## Culture-medium proteins of human HepaRG cells: 10 µM tebufenpyrad vs DMSO for 4 h

Tebufenpyrad is a pesticide that blocks mitochondrial complex I. Differentiated human HepaRG liver cells were given fresh medium with 10 µM tebufenpyrad or with 1% DMSO alone. The proteins released into the medium during the first 4 h were compared.

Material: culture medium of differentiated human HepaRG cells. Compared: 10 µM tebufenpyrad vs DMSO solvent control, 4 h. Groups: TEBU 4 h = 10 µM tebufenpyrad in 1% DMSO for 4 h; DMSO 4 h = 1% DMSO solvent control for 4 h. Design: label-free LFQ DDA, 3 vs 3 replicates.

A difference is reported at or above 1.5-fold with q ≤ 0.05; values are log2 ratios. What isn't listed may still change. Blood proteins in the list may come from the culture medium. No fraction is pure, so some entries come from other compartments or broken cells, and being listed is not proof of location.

Of 644 proteins tested, none was higher and 37 lower in “TEBU 4 h” than in “DMSO 4 h”.

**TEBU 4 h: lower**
• PROS1 – Vitamin K-dependent protein S [-4.0]
• CHI3L1 – Chitinase-3-like protein 1 [-3.2]
• SAA2 – Serum amyloid A-2 protein [-3.0]
• TIMP1 – Metalloproteinase inhibitor 1 [-2.0]
• SERPINA5 – Plasma serine protease inhibitor [-1.9]
• C1S – Complement C1s subcomponent [-1.9]
• IGFBP2 – Insulin-like growth factor-binding protein 2 [-1.9]
• C1R – Complement C1r subcomponent [-1.8]
• APOE – Apolipoprotein E [-1.8]
• HABP2 – Factor VII-activating protease [-1.8]
• SAA1 – Serum amyloid A-1 protein [-1.8]
• FN1 – Fibronectin [-1.7]
• FSTL1 – Follistatin-related protein 1 [-1.7]
• RARRES2 – Retinoic acid receptor responder protein 2 [-1.7]
• SERPINA3 – Alpha-1-antichymotrypsin [-1.7]
• LRG1 – Leucine-rich alpha-2-glycoprotein [-1.6]
• C3 – Complement C3 [-1.5]
• CPB2 – Carboxypeptidase B2 [-1.4]
• SERPING1 – Plasma protease C1 inhibitor [-1.4]
• MMP3 – Stromelysin-1 [-1.4]
• ORM2 – Alpha-1-acid glycoprotein 2 [-1.3]
• SMOC1 – SPARC-related modular calcium-binding protein 1 [-1.3]
• AZGP1 – Zinc-alpha-2-glycoprotein [-1.3]
• SERPINA4 – Kallistatin [-1.3]
• C4B – Complement C4-B [-1.3]
• SLPI – Antileukoproteinase [-1.2]
• CFH – Complement factor H [-1.2]
• CLU – Clusterin [-1.2]
• CST3 – Cystatin-C [-1.2]
• CFB – Complement factor B [-1.2]
• TIMP2 – Metalloproteinase inhibitor 2 [-1.2]
• ORM1 – Alpha-1-acid glycoprotein 1 [-1.2]
• AGT – Angiotensinogen [-1.1]
• LGALS3BP – Galectin-3-binding protein [-1.1]
• B2M – Beta-2-microglobulin [-0.9]
• TSKU – Tsukushi [-0.9]
• TFPI – Tissue factor pathway inhibitor [-0.8]

Secreted liver proteins such as vitamin K-dependent protein S, chitinase-3-like protein 1, serum amyloid A and complement C1r/C1s are lower with the drug. Because the medium was fresh at the start, this means less of these proteins accumulated over the 4 h.